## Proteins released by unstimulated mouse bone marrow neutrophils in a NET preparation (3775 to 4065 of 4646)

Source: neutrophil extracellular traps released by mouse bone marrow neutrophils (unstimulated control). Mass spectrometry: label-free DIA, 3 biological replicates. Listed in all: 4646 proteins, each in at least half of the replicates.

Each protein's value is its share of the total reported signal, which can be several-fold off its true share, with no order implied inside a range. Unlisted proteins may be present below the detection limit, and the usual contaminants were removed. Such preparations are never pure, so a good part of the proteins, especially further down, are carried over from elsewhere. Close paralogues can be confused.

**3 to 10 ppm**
Gene	Accession	Protein	Usual location
9930111J21Rik1	A6PWD6	Predicted gene 5431	
Aarsd1	Q3THG9	Alanyl-tRNA editing protein Aarsd1	cytoplasm
Abca13	Q5SSE9	ATP-binding cassette sub-family A member 13	cytoplasmic vesicle membrane
Abi3	Q8BYZ1	ABI gene family member 3	cytoplasm
Abitram	Q80ZQ9	Protein Abitram	nucleus and cell projection
Abraxas1	Q8BPZ8	BRCA1-A complex subunit Abraxas 1	nucleus
Acadsb	Q9DBL1	Short/branched chain specific acyl-CoA dehydrogenase, mitochondrial	mitochondrion
Acbd6	Q9D061	Acyl-CoA-binding domain-containing protein 6	cytoplasm and nucleus
Akr1b7	P21300	Aldo-keto reductase family 1 member B7	cytoplasm
Aktip	Q64362	AKT-interacting protein	cytoplasm and cell membrane
Aldh6a1	Q9EQ20	Methylmalonate-semialdehyde/malonate-semialdehyde dehydrogenase [acylating], mitochondrial	mitochondrion
Alkbh5	Q3TSG4	RNA demethylase ALKBH5	nucleus
Amfr	Q9R049	E3 ubiquitin-protein ligase AMFR	endoplasmic reticulum
Anapc7	Q9WVM3	Anaphase-promoting complex subunit 7	cytoplasm and cytoskeleton
Ankhd1	E9PUR0	Ankyrin repeat and KH domain containing 1	
Antxr2	Q6DFX2	Anthrax toxin receptor 2	membrane
Ap4b1	Q9WV76	AP-4 complex subunit beta-1	Golgi
Ap5m1	Q8BJ63	AP-5 complex subunit mu-1	cytoplasm and cytosol
Appbp2	Q9DAX9	Amyloid protein-binding protein 2	nucleus and cytoplasm
Armh3	Q6PD19	Armadillo-like helical domain-containing protein 3	Golgi and cytoplasm
Ascc3	E9PZJ8	Activating signal cointegrator 1 complex subunit 3	nucleus and cytoplasm
Atg16l2	Q6KAU8	Protein Atg16l2	cytoplasm and cytosol
Atp5pf	P97450	ATP synthase peripheral stalk subunit F6, mitochondrial	mitochondrion
Atp5po	Q9DB20	ATP synthase peripheral stalk subunit OSCP, mitochondrial	mitochondrion
Atp6v0a2	P15920	V-type proton ATPase 116 kDa subunit a 2	cell membrane and endosome membrane
Bag5	Q8CI32	BAG family molecular chaperone regulator 5	
Baz2a	Q91YE5	Bromodomain adjacent to zinc finger domain protein 2A	nucleus and nucleolus
Bloc1s4	Q8VED2	Biogenesis of lysosome-related organelles complex 1 subunit 4	cytoplasm
Brd7	O88665	Bromodomain-containing protein 7	nucleus and chromosome
Brd9	Q3UQU0	Bromodomain-containing protein 9	nucleus
Brpf1	B2RRD7	Peregrin	nucleus and chromosome
Bsdc1	Q80Y55	BSD domain-containing protein 1	
Cactin	Q9CS00	Splicing factor Cactin	nucleus and cytoplasm
Camk1d	Q8BW96	Calcium/calmodulin-dependent protein kinase type 1D	cytoplasm and nucleus
Camkk2	Q8C078	Calcium/calmodulin-dependent protein kinase kinase 2	nucleus and cytoplasm
Ccdc50	Q810U5	Coiled-coil domain-containing protein 50	cytoplasm
Ccdc97	Q9DBT3	Coiled-coil domain-containing protein 97	nucleus
Cd38	P56528	ADP-ribosyl cyclase/cyclic ADP-ribose hydrolase 1	membrane
Cdadc1	Q8BMD5	Cytidine and dCMP deaminase domain-containing protein 1	cytoplasm and nucleus
Cdan1	Q8CC12	Codanin-1	cytoplasm and nucleus
Cdipt	Q8VDP6	CDP-diacylglycerol--inositol 3-phosphatidyltransferase	endoplasmic reticulum and cell membrane
Cdk19	Q8BWD8	Cyclin-dependent kinase 19	cytoplasm and perinuclear region
Cdk7	Q03147	Cyclin-dependent kinase 7	nucleus and cytoplasm
Chst12	Q99LL3	Carbohydrate sulfotransferase 12	Golgi
Chuk	Q60680	Inhibitor of nuclear factor kappa-B kinase subunit alpha	cytoplasm and nucleus
Ciao3	Q7TMW6	Cytosolic iron-sulfur assembly component 3	
Cirbp	P60824	Cold-inducible RNA-binding protein	nucleus and nucleoplasm
Ckm	P07310	Creatine kinase M-type	cytoplasm
Cltb	Q6IRU5	Clathrin light chain B	cytoplasmic vesicle membrane and membrane
Cluh	Q5SW19	Clustered mitochondria protein homolog	cytoplasm and cytoplasmic granule
Cmah	Q61419	Cytidine monophosphate-N-acetylneuraminic acid hydroxylase	cytoplasm and endoplasmic reticulum
Col9a1	Q05722	Collagen alpha-1(IX) chain	secreted and extracellular space
Cpeb4	Q7TN98	Cytoplasmic polyadenylation element-binding protein 4	cytoplasm and cell projection
Cpped1	Q8BFS6	Serine/threonine-protein phosphatase CPPED1	cytoplasm
Crebbp	P45481	Histone lysine acetyltransferase CREBBP	cytoplasm and nucleus
Cryzl2	Q3UNZ8	Quinone oxidoreductase-like protein 2	
Cttn	Q60598	Src substrate cortactin	cytoplasm and cytoskeleton
Cybc1	Q3TYS2	Cytochrome b-245 chaperone 1	endoplasmic reticulum
Dapk2	Q8VDF3	Death-associated protein kinase 2	cytoplasm and cytoplasmic vesicle
Dcp1a	Q91YD3	mRNA-decapping enzyme 1A	cytoplasm and p-body
Ddx18	Q8K363	ATP-dependent RNA helicase DDX18	nucleus and nucleolus
Ddx47	Q9CWX9	Probable ATP-dependent RNA helicase DDX47	nucleus and nucleolus
Ddx50	Q99MJ9	ATP-dependent RNA helicase DDX50	nucleus and nucleolus
Def8	Q99J78	Differentially expressed in FDCP 8	
Dhx30	Q99PU8	ATP-dependent RNA helicase DHX30	cytoplasm and mitochondrion
Dicer1	Q8R418	Endoribonuclease Dicer	cytoplasm
Dmxl2	Q8BPN8	DmX-like protein 2	cytoplasmic vesicle and secretory vesicle
Dnaaf5	B9EJR8	Dynein axonemal assembly factor 5	cytoplasm and cytoplasmic granule
Dnase2	P56542	Deoxyribonuclease-2-alpha	lysosome
Dock1	Q8BUR4	Dedicator of cytokinesis protein 1	cytoplasm and membrane
Dpep1	P31428	Dipeptidase 1	apical cell membrane and cell projection
Dpm1	O70152	Dolichol-phosphate mannosyltransferase subunit 1	endoplasmic reticulum
DSCC1	Q14AI0	Sister chromatid cohesion protein DCC1	nucleus
Dtx3l	Q3UIR3	E3 ubiquitin-protein ligase DTX3L	cytoplasm and nucleus
Dvl2	Q60838	Segment polarity protein dishevelled homolog DVL-2	cell membrane and cytoplasm
Dxo	O70348	Decapping and exoribonuclease protein	nucleus
E2f2	P56931	Transcription factor E2F2	nucleus
Eif4ebp2	P70445	Eukaryotic translation initiation factor 4E-binding protein 2	cytoplasm and nucleus
Emc8	O70378	ER membrane protein complex subunit 8	endoplasmic reticulum
Ercc4	Q9QZD4	DNA repair endonuclease XPF	nucleus and chromosome
Ess2	O70279	Splicing factor ESS-2 homolog	nucleus
Fam221a	Q8C790	Protein FAM221A	
Fbh1	Q8K2I9	F-box DNA helicase 1	nucleus and chromosome
Fbxo38	Q8BMI0	F-box only protein 38	cytoplasm and cytosol
Fuom	Q8R2K1	Fucose mutarotase	
Gaa	P70699	Lysosomal alpha-glucosidase	lysosome
Gigyf2	Q6Y7W8	GRB10-interacting GYF protein 2	
Glb1l	Q8VC60	Beta-galactosidase-1-like protein	secreted
Glipr1	Q9CWG1	Glioma pathogenesis-related protein 1	membrane
Glmn	Q8BZM1	Glomulin	
Glrx5	Q80Y14	Glutaredoxin-related protein 5, mitochondrial	mitochondrion
Gnl3	Q8CI11	Guanine nucleotide-binding protein-like 3	nucleus and nucleolus
Gosr1	O88630	Golgi SNAP receptor complex member 1	Golgi
Gsta4	P24472	Glutathione S-transferase A4	cytoplasm
Gtf2e2	Q9D902	General transcription factor IIE subunit 2	nucleus
Gtf3c2	Q8BL74	General transcription factor 3C polypeptide 2	nucleus
Gtpbp4	Q99ME9	GTP-binding protein 4	nucleus and nucleolus
H2-Ab1	P14483	H-2 class II histocompatibility antigen, A beta chain	membrane
Hcfc2	Q9D968	Host cell factor 2	cytoplasm and nucleus
Helz2	E9QAM5	3'-5' exoribonuclease HELZ2	cytoplasm
Hibadh	Q99L13	3-hydroxyisobutyrate dehydrogenase, mitochondrial	mitochondrion
Homer3	Q99JP6	Homer protein homolog 3	cytoplasm and postsynaptic density
Hpgds	Q9JHF7	Hematopoietic prostaglandin D synthase	cytoplasm
Hps3	Q91VB4	BLOC-2 complex member HPS3	cytoplasm and cytosol
Hspa1l	P16627	Heat shock 70 kDa protein 1-like	
Hycc1	Q6P9N1	Hyccin	cytoplasm and cytosol
Ifi211	P0DOV1	Interferon-activable protein 211	nucleus
Igsf6	P0C6B7	Immunoglobulin superfamily member 6	membrane
Il1b	P10749	Interleukin-1 beta	cytoplasm and cytosol
Il1rap	Q61730	Interleukin-1 receptor accessory protein	cell membrane and secreted
Ints14	Q8R3P6	Integrator complex subunit 14	nucleus
Ints4	Q8CIM8	Integrator complex subunit 4	nucleus and cytoplasm
Ints6	Q6PCM2	Integrator complex subunit 6	nucleus and chromosome
Ints8	Q80V86	Integrator complex subunit 8	nucleus and chromosome
Ipo4	Q8VI75	Importin-4	cytoplasm and nucleus
Ipo8	Q7TMY7	Importin-8	cytoplasm and nucleus
Isca2	Q9DCB8	Iron-sulfur cluster assembly 2 homolog, mitochondrial	mitochondrion
Jund	P15066	Transcription factor JunD	nucleus
Kdm2a	P59997	Lysine-specific demethylase 2A	nucleus and nucleoplasm
Kdm6b	Q5NCY0	Lysine-specific demethylase 6B	nucleus
Klhl24	Q8BRG6	Kelch-like protein 24	perikaryon and cell projection
Kmt2d	Q6PDK2	Histone-lysine N-methyltransferase 2D	nucleus
Krit1	Q6S5J6	Krev interaction trapped protein 1	cytoplasm and cytoskeleton
Kyat1	Q8BTY1	Kynurenine--oxoglutarate transaminase 1	cytoplasm and cytosol
Las1l	A2BE28	Ribosomal biogenesis protein LAS1L	nucleus and nucleolus
Leng8	Q8CBY3	Leukocyte receptor cluster member 8 homolog	
Lfng	O09010	Beta-1,3-N-acetylglucosaminyltransferase lunatic fringe	Golgi
Lpp	Q8BFW7	Lipoma-preferred partner homolog	nucleus and cytoplasm
Lrp1	Q91ZX7	Prolow-density lipoprotein receptor-related protein 1	cell membrane and membrane
Mad1l1	Q9WTX8	Mitotic spindle assembly checkpoint protein MAD1	nucleus and chromosome
Map2k5	Q9WVS7	Dual specificity mitogen-activated protein kinase kinase 5	cytoplasm
Mcpt8	P43430	Mast cell protease 8	secreted and cytoplasmic granule
Meak7	Q8K0P3	MTOR-associated protein MEAK7	membrane and cytoplasm
Med12	A2AGH6	Mediator of RNA polymerase II transcription subunit 12	nucleus
Med15	Q924H2	Mediator of RNA polymerase II transcription subunit 15	cytoplasm and nucleus
Med17	Q8VCD5	Mediator of RNA polymerase II transcription subunit 17	nucleus
Med8	Q9D7W5	Mediator of RNA polymerase II transcription subunit 8	nucleus
Mettl13	Q91YR5	eEF1A lysine and N-terminal methyltransferase	cytoplasm and nucleus
Mettl16	Q9CQG2	RNA N(6)-adenosine-methyltransferase METTL16	nucleus and cytoplasm
Mios	Q8VE19	GATOR2 complex protein MIOS	lysosome
Mlst8	Q9DCJ1	Target of rapamycin complex subunit LST8	lysosome and cytoplasm
Mon1a	Q6PDG8	Vacuolar fusion protein MON1 homolog A	
Mpc2	Q9D023	Mitochondrial pyruvate carrier 2	mitochondrion
Mrtfa	Q8K4J6	Myocardin-related transcription factor A	cytoplasm and nucleus
Mthfsl	L7N466	5-formyltetrahydrofolate cyclo-ligase	
Mtmr14	Q8VEL2	Phosphatidylinositol-3,5-bisphosphate 3-phosphatase MTMR14	cytoplasm
Mvd	Q99JF5	Diphosphomevalonate decarboxylase	cytoplasm
Nav2	V9GXT3	Neuron navigator 2	
Nceh1	Q8BLF1	Neutral cholesterol ester hydrolase 1	cell membrane and microsome
Ncoa1	P70365	Nuclear receptor coactivator 1	nucleus
Ncoa3	O09000	Nuclear receptor coactivator 3	cytoplasm and nucleus
Ndufs1	Q91VD9	NADH-ubiquinone oxidoreductase 75 kDa subunit, mitochondrial	mitochondrion
Nfkbie	O54910	NF-kappa-B inhibitor epsilon	cytoplasm
Nhej1	Q3KNJ2	Non-homologous end-joining factor 1	nucleus and chromosome
Nlrp12	E9Q5R7	NACHT, LRR and PYD domains-containing protein 12	cytoplasm
Nme3	Q9WV85	Nucleoside diphosphate kinase 3	mitochondrion and cytoplasm
Notch3	Q61982	Neurogenic locus notch homolog protein 3	cell membrane and nucleus
Nsl1	E9QME3	NSL1, MIS12 kinetochore complex component	
Nsmce1	Q9D720	Non-structural maintenance of chromosomes element 1 homolog	nucleus and chromosome
Nsrp1	Q5NCR9	Nuclear speckle splicing regulatory protein 1	nucleus
Nt5e	Q61503	5'-nucleotidase	cell membrane
Ntan1	Q64311	Protein N-terminal asparagine amidohydrolase	cytoplasm
Nubp2	Q9R061	Cytosolic Fe-S cluster assembly factor NUBP2	nucleus and cytoplasm
Nup133	Q8R0G9	Nuclear pore complex protein Nup133	nucleus and nuclear pore complex
Ogfrl1	Q8VE52	Opioid growth factor receptor-like protein 1	
Opa1	P58281	Dynamin-like GTPase OPA1, mitochondrial	mitochondrion
Osbpl7	A2A716	Oxysterol-binding protein	
Pals2	Q9JLB0	Protein PALS2	membrane
Pan2	Q8BGF7	PAN2-PAN3 deadenylation complex catalytic subunit Pan2	cytoplasm and p-body
Parp12	Q8BZ20	Protein mono-ADP-ribosyltransferase PARP12	nucleus and Golgi
Parvb	Q9ES46	Beta-parvin	cell junction and focal adhesion
Patl1	Q3TC46	Protein PAT1 homolog 1	cytoplasm and p-body
Paxx	Q8K0Y7	Protein PAXX	nucleus and chromosome
Pcbd1	P61458	Pterin-4-alpha-carbinolamine dehydratase	cytoplasm and nucleus
Pcf11	G3X9Z4	Pre-mRNA cleavage complex 2 protein Pcf11	nucleus
Pea15	Q62048	Astrocytic phosphoprotein PEA-15	cytoplasm
Pfkm	P47857	ATP-dependent 6-phosphofructokinase, muscle type	cytoplasm and cell projection
Pgrmc1	O55022	Membrane-associated progesterone receptor component 1	microsome membrane and endoplasmic reticulum
Phax	Q9JJT9	Phosphorylated adapter RNA export protein	nucleus and nucleoplasm
Phb1	P67778	Prohibitin 1	mitochondrion and nucleus
Phf14	Q9D4H9	PHD finger protein 14	nucleus and chromosome
Phf23	Q8BSN5	PHD finger protein 23	nucleus and cytoplasm
Phf3	B2RQG2	PHD finger protein 3	
Pick1	Q62083	PRKCA-binding protein	cytoplasm and perinuclear region
Pld1	Q9Z280	Phospholipase D1	cytoplasm and perinuclear region
Polr2l	P62876	DNA-directed RNA polymerases I, II, and III subunit RPABC5	nucleus and nucleolus
Pomp	Q9CQT5	Proteasome maturation protein	cytoplasm and cytosol
Pou2f1/Pou2f3/Pou2f2	P25425	POU domain, class 2, transcription factor 1	nucleus
Prdm2	A2A7B5	PR domain containing 2, with ZNF domain	
Prr14	Q7TPN9	Proline-rich protein 14	chromosome and nucleus
Pter	Q60866	N-acetyltaurine hydrolase	cytoplasm and cytosol
Ptp4a2	O70274	Protein tyrosine phosphatase type IVA 2	cell membrane and early endosome
Pvalb	P32848	Parvalbumin alpha	
Q149G0	Q149G0	UPF0561 protein C2orf68 homolog	
Q8C5K5	Q8C5K5	Uncharacterized protein CXorf38 homolog	
Qrich1	Q3UA37	Transcriptional regulator QRICH1	nucleus and cytoplasm
R3hcc1l	Q8BJM3	Coiled-coil domain-containing protein R3HCC1L	
Rab22a	P35285	Ras-related protein Rab-22A	endosome membrane and cell membrane
Rab24	P35290	Ras-related protein Rab-24	cytoplasm and cytosol
Rab28	Q99KL7	Ras-related protein Rab-28	cell membrane and cytoplasm
Rabgap1	A2AWA9	Rab GTPase-activating protein 1	cytoplasm and cytosol
Rasal3	Q8C2K5	RAS protein activator like-3	cytoplasm and cell cortex
Rbl2	Q64700	Retinoblastoma-like protein 2	nucleus
Rbm43	Q99J64	RNA-binding protein 43	
Rbp4	Q00724	Retinol-binding protein 4	secreted
Rcn3	Q8BH97	Reticulocalbin-3	endoplasmic reticulum
Rell1	Q8K2J7	RELT-like protein 1	cell membrane
Rffl	Q6ZQM0	E3 ubiquitin-protein ligase rififylin	cytoplasm and cytosol
Rgl2	Q61193	Ral guanine nucleotide dissociation stimulator-like 2	
Riox1	Q9JJF3	Ribosomal oxygenase 1	nucleus and nucleolus
Rnaset2a/Rnaset2b	C0HKG5	Ribonuclease T2-A	secreted and lysosome
Rnf13	O54965	E3 ubiquitin-protein ligase RNF13	endoplasmic reticulum and late endosome membrane
Rnf141	Q99MB7	RING finger protein 141	membrane
Rps6ka4	Q9Z2B9	Ribosomal protein S6 kinase alpha-4	nucleus
Rps6kc1	Q8BLK9	Ribosomal protein S6 kinase delta-1	cytoplasm and membrane
Rrm2	P11157	Ribonucleoside-diphosphate reductase subunit M2	cytoplasm and nucleus
Rsrc2	A2RTL5	Arginine/serine-rich coiled-coil protein 2	
Rusc1	Q8BG26	AP-4 complex accessory subunit RUSC1	cytoplasm and nucleus
Sap30l	Q5SQF8	Histone deacetylase complex subunit SAP30L	nucleus and nucleolus
Sbf1	Q6ZPE2	Myotubularin-related protein 5	cytoplasm and perinuclear region
Scyl3	Q9DBQ7	Protein-associating with the carboxyl-terminal domain of ezrin	cytoplasm and Golgi
Sde2	Q8K1J5	Splicing regulator SDE2	nucleus and cytoplasm
Sec62	Q8BU14	Translocation protein SEC62	endoplasmic reticulum
Septin1	P42209	Septin-1	cytoplasm and cytoskeleton
Sfxn1	Q99JR1	Sideroflexin-1	mitochondrion
Sh2b1	Q91ZM2	SH2B adapter protein 1	cytoplasm and membrane
Slc16a1	P53986	Monocarboxylate transporter 1	cell membrane and basolateral cell membrane
Slc25a12	Q8BH59	Electrogenic aspartate/glutamate antiporter SLC25A12, mitochondrial	mitochondrion
Slc2a1	P17809	Solute carrier family 2, facilitated glucose transporter member 1	cell membrane and photoreceptor inner segment
Smc5	Q8CG46	Structural maintenance of chromosomes protein 5	nucleus and chromosome
Smg1	Q8BKX6	Serine/threonine-protein kinase SMG1	nucleus and cytoplasm
Snca	O55042	Alpha-synuclein	cytoplasm and membrane
Snx4	Q91YJ2	Sorting nexin-4	early endosome and early endosome membrane
Sparc	P07214	SPARC	secreted and extracellular space
Spata13	Q5DU57	Spermatogenesis-associated protein 13	cytoplasm and cell projection
Stk11	Q9WTK7	Serine/threonine-protein kinase STK11	nucleus and cytoplasm
Strada	Q3UUJ4	STE20-related kinase adapter protein alpha	nucleus and cytoplasm
Stx5	Q8K1E0	Syntaxin-5	endoplasmic reticulum and Golgi
Suv39h1	O54864	Histone-lysine N-methyltransferase SUV39H1	nucleus and nucleoplasm
Taf4	A0A2I3BPN6	TATA-box binding protein associated factor 4	
Taf7	Q9R1C0	Transcription initiation factor TFIID subunit 7	nucleus
Tars3	Q8BLY2	Threonine--tRNA ligase 2, cytoplasmic	cytoplasm and nucleus
Tdrd7	Q8K1H1	Tudor domain-containing protein 7	cytoplasm
Tex10	Q3URQ0	Testis-expressed protein 10	nucleus and nucleolus
Thada	A8C756	tRNA (32-2'-O)-methyltransferase regulator THADA	
Tktl1	Q99MX0	Transketolase-like protein 1	cytoplasm
Tm9sf4	Q8BH24	Transmembrane 9 superfamily member 4	membrane and Golgi
Tmco1	Q921L3	Calcium load-activated calcium channel	endoplasmic reticulum and Golgi
Tmem165	P52875	Putative divalent cation/proton antiporter TMEM165	Golgi
Tnfrsf1a	P25118	Tumor necrosis factor receptor superfamily member 1A	cell membrane and Golgi
Tnfsf13b	Q9WU72	Tumor necrosis factor ligand superfamily member 13B	cell membrane and secreted
Tnnc2	P20801	Troponin C, skeletal muscle	
Trim11	Q99PQ2	E3 ubiquitin-protein ligase TRIM11	cytoplasm and nucleus
Trpv2	Q9WTR1	Transient receptor potential cation channel subfamily V member 2	cell membrane and cytoplasm
Tsc1	Q9EP53	Hamartin	lysosome and cytoplasm
Tsc2	Q61037	Tuberin	lysosome and cytoplasm
Tsen34	Q8BMZ5	tRNA-splicing endonuclease subunit Sen34	nucleus and nucleolus
Ttc4	Q8R3H9	Tetratricopeptide repeat protein 4	nucleus and nucleoplasm
Ttc5	Q99LG4	Tetratricopeptide repeat protein 5	nucleus and cytoplasm
Tubb6/Tubb3	Q922F4	Tubulin beta-6 chain	cytoplasm and cytoskeleton
Txnl4b	Q8BUH1	Thioredoxin-like protein 4B	nucleus
Ube2g2	P60605	Ubiquitin-conjugating enzyme E2 G2	endoplasmic reticulum and lipid droplet
Ube2l6	Q9QZU9	Ubiquitin/ISG15-conjugating enzyme E2 L6	
Ube2v2	Q9D2M8	Ubiquitin-conjugating enzyme E2 variant 2	
Ubr7	Q8BU04	Putative E3 ubiquitin-protein ligase UBR7	
Ugt1a7	Q6ZQM8	UDP-glucuronosyltransferase 1A7	endoplasmic reticulum
Unc119b	Q8C4B4	Protein unc-119 homolog B	cell projection and cilium
Uqcrc2	Q9DB77	Cytochrome b-c1 complex subunit 2, mitochondrial	mitochondrion
Usp32	F8VPZ3	Ubiquitin carboxyl-terminal hydrolase 32	Golgi
Vcf1	A2A6P4	Family with sequence similarity 104, member A	
Vps37c	Q8R105	Vacuolar protein sorting-associated protein 37C	late endosome membrane
Vps50	Q8CI71	Syndetin	recycling endosome and membrane
Wbp4	Q61048	WW domain-binding protein 4	nucleus
Wdfy3	Q6VNB8	WD repeat and FYVE domain-containing protein 3	nucleus and cytoplasm
Wdr12	Q9JJA4	Ribosome biogenesis protein WDR12	nucleus and nucleolus
Wdr13	Q91V09	WD repeat-containing protein 13	nucleus
Wdr6	Q99ME2	tRNA (34-2'-O)-methyltransferase regulator WDR6	cytoplasm
Wdr83	Q9DAJ4	WD repeat domain-containing protein 83	cytoplasm and lysosome
Xylt1	Q811B1	Xylosyltransferase 1	Golgi
Yars2	Q8BYL4	Tyrosine--tRNA ligase, mitochondrial	mitochondrion
Yeats4	Q9CR11	YEATS domain-containing protein 4	nucleus
Yrdc	Q3U5F4	Threonylcarbamoyl-AMP synthase	cytoplasm and mitochondrion
Ythdc2	B2RR83	3'-5' RNA helicase YTHDC2	cytoplasm and perinuclear region
Zc3h12a	Q5D1E7	Endoribonuclease ZC3H12A	nucleus and cytoplasm
Zer1	Q80ZJ6	Protein zer-1 homolog	
Zfand1	Q8BFR6	AN1-type zinc finger protein 1	cytoplasm and stress granule
Zfpl1	Q9DB43	Zinc finger protein-like 1	Golgi
Zfx	P17012	Zinc finger X-chromosomal protein	nucleus
Znf326	O88291	DBIRD complex subunit ZNF326	nucleus
Znf687	Q9D2D7	Zinc finger protein 687	cytoplasm and nucleus
Znf800	Q0VEE6	Zinc finger protein 800	nucleus